**Danio rerio rrm1 – Ribonucleoside-diphosphate reductase large subunit**

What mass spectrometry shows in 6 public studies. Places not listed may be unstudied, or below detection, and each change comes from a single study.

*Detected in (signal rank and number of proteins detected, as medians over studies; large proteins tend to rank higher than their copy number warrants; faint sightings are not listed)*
  PAC2 cells	no. 430 of 6400 (1 study)
  embryo	no. 810 of 5700 (2 studies, 460 to 1200)
  larval trunk	no. 1200 of 5700 (1 study)
  sperm	no. 1200 of 4700 (1 study)
  endothelial cells	no. 810 of 2000 (1 study)

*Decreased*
  zebrafish PAC2 embryonic cell line cultured cells; day 14 (stationary phase) vs day 8 (exponential phase): 2.1× (n=4)
  zebrafish PAC2 embryonic cell line cultured cells; day 28 (late stationary phase) vs day 4 (early exponential phase): 5.2× (n=3)
  zebrafish PAC2 embryonic cell line cultured cells; day 18 (early stationary phase) vs day 7 (mid-exponential phase): 4.6× (n=3)